Vastus lateralis metabolites after 8 weeks of treadmill endurance training in male F344 rats

Male Fischer 344 rats, about 6 months old, ran on a treadmill five days a week for 8 weeks on a progressive programme reaching 50-minute sessions at about 70% of maximal oxygen uptake. They were compared with same-age sedentary controls placed daily on a stationary treadmill. Polar metabolites and lipids in vastus lateralis muscle were measured by hydrophilic interaction chromatography with positive-mode mass spectrometry.

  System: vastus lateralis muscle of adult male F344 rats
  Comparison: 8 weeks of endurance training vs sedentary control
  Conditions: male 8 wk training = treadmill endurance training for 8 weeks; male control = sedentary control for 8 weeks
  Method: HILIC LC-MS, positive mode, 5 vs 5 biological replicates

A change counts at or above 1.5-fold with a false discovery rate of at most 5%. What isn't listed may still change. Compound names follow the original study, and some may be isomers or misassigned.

Of 193 compounds tested, 3 were higher and none lower in “male 8 wk training” than in “male control”.

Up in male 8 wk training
  Glycerophosphocholine: 2.1-fold
  PC 36:2: 1.6-fold
  1-Methylnicotinamide: 1.5-fold

Glycerophosphocholine, a product of phosphatidylcholine turnover that also acts as an osmolyte, shows the largest rise, alongside the phosphatidylcholine PC 36:2. 1-Methylnicotinamide, formed by nicotinamide N-methyltransferase, is also higher in trained muscle.